MCJ knockout versus wild-type mouse CD8 CAR-T cells recovered from leukemia-bearing mice: positive-ion metabolites

MCJ (DnaJC15) is a DnaJ-family protein of the mitochondrial inner membrane that binds and restrains respiratory Complex I. CD8 CAR-T cells were made from MCJ-deficient or wild-type mouse T cells and injected into irradiated mice bearing E2a B-cell leukemia. The cells were then recovered from the bone marrow and their small molecules were measured by positive-ion LC-MS.

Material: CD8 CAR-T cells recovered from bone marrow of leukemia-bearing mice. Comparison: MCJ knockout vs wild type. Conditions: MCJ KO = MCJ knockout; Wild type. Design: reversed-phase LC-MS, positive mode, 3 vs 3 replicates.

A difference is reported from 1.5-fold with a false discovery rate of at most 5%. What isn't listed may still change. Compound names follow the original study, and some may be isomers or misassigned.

Of 59 compounds compared, 1 was higher and 2 lower in “MCJ KO” than in “Wild type”.

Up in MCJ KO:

| name | fold | q |
| --- | --- | --- |
| N-Formylkynurenine | 4.5x | 0.01 |

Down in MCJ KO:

| metabolite | fold | q |
| --- | --- | --- |
| Indole-3-acetaldehyde | 26x | 0.01 |
| 6-Hydroxykynurenic acid | 1.8x | 0.05 |

All three changed metabolites belong to tryptophan metabolism. N-formylkynurenine, the first product of tryptophan oxidation along the kynurenine route, is higher, while indole-3-acetaldehyde and 6-hydroxykynurenic acid are lower. N-formylkynurenine is one of the weakest signals measured, so its fold change is less certain.